VIPP2-TurboID proximity labeling in H2O2-stressed Chlamydomonas reinhardtii cells with added biotin, compared with mCherry-TurboID

VIPP2 is a paralog of the chloroplast membrane-remodeling protein VIPP1 and is induced by chloroplast stress. Chlamydomonas UVM4 cells expressed VIPP2 fused to the biotin ligase TurboID, or a chloroplast-targeted mCherry-TurboID control. Cultures were treated with 2 mM H2O2 for 4 h with 1 mM biotin supplied in parallel, and biotinylated proteins were purified on streptavidin beads.

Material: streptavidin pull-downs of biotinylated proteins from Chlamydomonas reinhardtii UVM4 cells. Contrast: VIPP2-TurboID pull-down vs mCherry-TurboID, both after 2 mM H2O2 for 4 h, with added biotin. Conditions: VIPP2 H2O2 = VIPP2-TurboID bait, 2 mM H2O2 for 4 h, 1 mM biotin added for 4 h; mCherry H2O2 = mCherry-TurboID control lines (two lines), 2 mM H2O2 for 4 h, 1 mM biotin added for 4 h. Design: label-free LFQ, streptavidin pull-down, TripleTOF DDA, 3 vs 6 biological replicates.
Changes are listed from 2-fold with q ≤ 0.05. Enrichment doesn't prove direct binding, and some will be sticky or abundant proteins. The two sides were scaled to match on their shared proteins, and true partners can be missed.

Of 359 proteins tested, 16 were enriched.

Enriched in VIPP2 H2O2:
- CHLRE_07g333150v5 Uncharacterized protein: 350×, 3/3 agree
- CHLRE_03g149250v5 Isocitrate lyase: 250×, 3/3 agree
- CHLRE_05g245158v5 ArsA/GET3 Anion-transporting ATPase-like domain-containing protein: 20×, 3/3 agree
- CHLRE_05g247450v5 Rhodanese domain-containing protein: 9.1×, 3/3 agree
- CHLRE_07g338350v5 Iron-sulfur cluster biosynthesis family: 8.8×, 3/3 agree
- VIP1: 6.9×, 3/3 agree
- CLPB3: 3.7×, 3/3 agree
- CHLRE_06g250100v5 Uncharacterized protein: 3.3×, 3/3 agree
- CHLRE_09g393200v5 Uncharacterized protein: 2.6×, 3/3 agree
- DLA3: 2.6×, 3/3 agree
- CHLRE_01g014000v5 Uncharacterized protein: 2.5×, 3/3 agree
- TEF3: 2.4×, 3/3 agree
- CHLRE_07g325736v5 Plastid lipid-associated protein/fibrillin conserved domain-containing protein: 2.2×, 3/3 agree
- CHLRE_13g604150v5 Uncharacterized protein: 2.1×, 3/3 agree
- NDA2: 2.1×, 3/3 agree
- CTH1: 2×, 2/2 agree

VIPP1 (VIP1) is among the enriched proteins, consistent with VIPP1 and VIPP2 associating in the chloroplast. The chaperone CLPB3 and the NADH dehydrogenase NDA2 are also enriched, together with several uncharacterized proteins. Because VIPP2 is itself strongly induced by H2O2, endogenous VIPP2 can be labeled in the control lines too.